**TMEM50A, Transmembrane protein 50A in Homo sapiens**

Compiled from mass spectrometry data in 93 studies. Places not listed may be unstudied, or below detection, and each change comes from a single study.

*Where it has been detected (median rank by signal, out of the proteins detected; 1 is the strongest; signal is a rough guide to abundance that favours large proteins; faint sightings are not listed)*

* pancreatic duct-like organoids: no. 1700 of 3900 (1 study)
* occipital artery: no. 1800 of 4200 (1 study)
* lung adenocarcinoma cells: no. 2600 of 7100 (2 studies, 2600 to 2700)
* HUVEC: no. 2900 of 8900 (2 studies, 1100 to 4800)
* blood: no. 1800 of 3400 (1 study)
* skin organoid epidermis: no. 2900 of 7100 (1 study)
* CD4+ T cells: no. 3000 of 7700 (2 studies, 2700 to 3400)
* liver: no. 2500 of 5200 (2 studies, 1800 to 3200)
* temporal artery: no. 2300 of 4200 (1 study)
* Huh7 cells: no. 3100 of 7400 (3 studies)
* T cells: no. 2300 of 4000 (1 study)
* LS174T cells: no. 2800 of 6000 (1 study)
* HepG2 cells: no. 3100 of 7200 (4 studies, 2200 to 4500)
* iPSC-derived cardiomyocytes: no. 3900 of 11000 (1 study)
* K562 cells: no. 2900 of 6100 (4 studies, 2500 to 3800)
* ovarian tumor: no. 3800 of 8900 (1 study)
* thoracic aorta: no. 3300 of 6800 (1 study)
* monocyte-derived macrophages: no. 3000 of 5700 (3 studies, 2800 to 3900)
* T-REx-293 cells: no. 3800 of 8900 (1 study)
* RH36 cells: no. 2700 of 4300 (1 study)
* melanoma: no. 2800 of 4800 (1 study)
* macrophages: no. 2500 of 3900 (1 study)
* jejunal enteroids: no. 3400 of 6700 (1 study)
* HSMM-C3 cells: no. 2700 of 4100 (1 study)
* jejunal mucosa: no. 3500 of 6400 (1 study)
* DLD-1 cells: no. 3600 of 6700 (2 studies, 2500 to 4800)
* cardiac endothelial cells: no. 4100 of 8400 (1 study)
* iPSC-derived neurons: no. 3700 of 6900 (3 studies, 1200 to 5700)
* KYSE-270 cells: no. 4200 of 8300 (1 study)
* dermal fibroblasts: no. 3700 of 6100 (2 studies, 2900 to 4500)
* IMR-90 cells: no. 4100 of 7500 (1 study)
* A549 cells: no. 4300 of 8100 (3 studies, 2000 to 5000)
* SH-SY5Y cells: no. 4400 of 8400 (2 studies, 3400 to 5500)
* AsPC-1 cells: no. 4000 of 6700 (1 study)
* HEK293T cells: no. 3900 of 6400 (3 studies, 1300 to 4500)
* 1BR3-hTERT cells: no. 4200 of 7400 (1 study)
* MV4-11 cells: no. 4500 of 8400 (2 studies, 3000 to 6100)
* U-87 MG cells: no. 4200 of 7400 (1 study)
* peripheral blood leukemia cells: no. 3800 of 5800 (1 study)
* liver endothelial cells: no. 4600 of 8400 (1 study)
* lung endothelial cells: no. 4600 of 8500 (1 study)
* SK-N-BE(2) cells: no. 4400 of 7600 (1 study)
* kidney endothelial cells: no. 4700 of 8500 (1 study)
* GAMG cells: no. 4400 of 7400 (1 study)
* jejunal enterocytes: no. 4000 of 6200 (1 study)
* COR-L24 cells: no. 4800 of 8500 (1 study)
* MCF10A cells: no. 4500 of 7400 (3 studies, 4400 to 4700)
* hepatic stellate cells: no. 4200 of 6400 (1 study)
* patient-derived tumoroids: no. 4400 of 6600 (1 study)
* blood outgrowth endothelial cells: no. 4900 of 8300 (1 study)
* microglia: no. 4600 of 7200 (1 study)
* MDA-MB-231 cells: no. 4600 of 7200 (2 studies, 2700 to 6600)
* aortic endothelial cells: no. 5200 of 8600 (1 study)
* MCF-7 cells: no. 4800 of 7300 (3 studies, 2700 to 5000)
* cultured cancer cells: no. 5100 of 8300 (1 study)
* LPS141 cells: no. 4600 of 6600 (1 study)
* SW480 cells: no. 5100 of 7800 (2 studies, 3800 to 6300)
* RKO cells: no. 5000 of 7400 (1 study)
* neural stem cells: no. 5300 of 8400 (2 studies, 4300 to 6300)
* brain endothelial cells: no. 5400 of 8500 (1 study)
* leukemic stem/progenitor cells: no. 5300 of 7800 (1 study)
* HEK293 cells: no. 5600 of 8500 (2 studies, 5300 to 5800)
* SU.86.86 cells: no. 5500 of 7900 (1 study)
* HT-29 cells: no. 6200 of 9400 (2 studies, 5600 to 6800)
* HT-1080 cells: no. 6000 of 8900 (1 study)
* PSN1 cells: no. 6100 of 8900 (1 study)

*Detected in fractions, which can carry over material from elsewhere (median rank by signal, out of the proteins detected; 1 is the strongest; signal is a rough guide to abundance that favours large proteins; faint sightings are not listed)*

* brain white matter, myelin: no. 400 of 4600 (1 study)
* SK-N-BE(2)-C cells, plasma membrane: no. 610 of 4900 (1 study)
* A549 cells, late endosomes (Homo sapiens with Influenza A virus): no. 770 of 7200 (1 study)
* SK-N-AS cells, plasma membrane: no. 600 of 4400 (1 study)
* NLF cells, plasma membrane: no. 660 of 4300 (1 study)
* NB-EBC1 cells, plasma membrane: no. 840 of 5000 (1 study)
* Kelly cells, plasma membrane: no. 750 of 3400 (1 study)
* ARPE-19 cells, late endosomes: no. 680 of 2400 (1 study)
* SH-SY5Y cells, plasma membrane: no. 1000 of 4600 (1 study)
* NBL-S cells, plasma membrane: no. 1100 of 4800 (1 study)
* A549 cells, early endosomes (Homo sapiens with Influenza A virus): no. 1400 of 7400 (1 study)
* neuroblastoma xenograft, plasma membrane: no. 1300 of 4500 (1 study)
* IMR-90 cells, soluble fraction: no. 2000 of 7100 (1 study)
* IMR-90 cells, insoluble fraction: no. 2100 of 7300 (1 study)

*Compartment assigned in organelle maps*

* endoplasmic reticulum, including peroxisome: NCI-H322 cells, U251 cells
* mitochondrion (UniProt gives membrane): NCI-H1568 cells
* Golgi apparatus, including endosome and lysosome: MCF7 cells
* endoplasmic reticulum: HEK293 cells

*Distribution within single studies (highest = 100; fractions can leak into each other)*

* BT-549 cells 100, HCC70 cells 37, HCC1937 cells 32, HCC1569 cells 32, down to SK-BR-3 cells 24
* SUM149PT cells 100, MDA-MB-157 cells 71, BT-20 cells 66, HCC1143 cells 66, down to CAL-51 cells 33
* KYSE-270 cells 100, COR-L24 cells 92, SU.86.86 cells 51, TT cells 29
* SNU-387 cells 100, HLE cells 74, HLF cells 59, Huh7 cells 53, down to Hep3B cells 21
* SNU-387 cells 100, HLE cells 75, HLF cells 59, Huh7 cells 53, down to Hep3B cells 21
* MOLM-16 cells 100, K562 cells 75, NOMO-1 cells 50

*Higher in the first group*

* human A673 Ewing sarcoma cells | 3D culture vs 2D adherent culture, control shGFP cells | 1.3-fold (n=3)
* patient-derived GNS166 glioma stem cells cultured as adherent neural stem cell cultures | 5 µM FRB44 vs untreated | 2.1-fold (n=4)
* human HEK293 cells | BI03058451 (1 µM, 24 h) vs DMSO | 1.5-fold (n=3)
* lysosomes isolated by Lyso-IP from human K562 CRISPRi cells (total lysosomal extract) | ATP6V1E1 knockdown vs non-targeting control | 3.8-fold (n=3)
* human MDA-MB-231 breast cancer cells | PLXNB2 siRNA knockdown vs control siRNA, both as clusters | 1.5-fold (n=3)
* human MiaPaCa-2 pancreatic cancer cells | WEHI-092 (10 µM, 24 h) vs DMSO | 2.3-fold (n=5)
* human OCI-Ly18 diffuse large B cell lymphoma cells | DOT1L inhibitor plus EZH2 inhibitor vs DMSO | 2-fold (n=4)
* in vitro differentiated human SGBS adipocytes | 10 µM TBBPA vs DMSO (8 days) | 2.6-fold (n=4)
* human WaGa Merkel cell carcinoma cells | TA shRNA knockdown vs no knockdown, both with doxycycline for 9 days | 1.5-fold (n=3)

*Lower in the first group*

* human A549-ACE2 cells | DZNep vs vehicle, mock-infected | quantified only in mock vehicle (n=4)
* human HT-1080 fibrosarcoma cells | RSL3 vs vehicle (DMSO) | 1.3-fold (n=3)
* extracellular vesicles secreted by human MOLM-14 acute myeloid leukemia cells | 100 nM crenolanib vs DMSO control | 1.4-fold (n=3)
* extracellular vesicles secreted by human MOLM-14 acute myeloid leukemia cells | 10 nM crenolanib plus 50 nM HPI-1 vs DMSO control | 1.5-fold (n=3)
* human U251 glioblastoma cells under continuous temozolomide treatment | temozolomide for 6 days vs untreated | 2.9-fold (n=5)

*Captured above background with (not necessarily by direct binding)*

* acyl-biotin exchange pull-downs from human HEK293T cells | with hydroxylamine vs without hydroxylamine | quantified only in with hydroxylamine (n=2)
* click chemistry streptavidin pull-downs (hydroxylamine eluted) from human HEK293T cells | alk-16 labelling vs DMSO, both hydroxylamine eluted | quantified only in alk-16 (n=3)

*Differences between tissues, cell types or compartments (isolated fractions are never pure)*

* Homo sapiens A549 cells | late vs early endosomes, infected without amphotericin B | 2.4-fold higher (n=3)
* Homo sapiens | HLE cells vs PH5CH hepatocytes | 1.9-fold higher (n=3)
* extracellular vesicles from human MDA-MB-231 breast cancer cells | MoVes vs small EVs | 1.5-fold higher (n=3)
* human neural stem cells | nucleus vs cytosol | 1.7-fold higher (n=4)
* Homo sapiens | ductal organoids vs exocrine tissue | 3.9-fold lower (n=2)

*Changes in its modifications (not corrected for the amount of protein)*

* S2 phosphorylation (O95807): human ML-1 cells | 10% serum (10 min) vs untreated | 2.3-fold lower (n=4)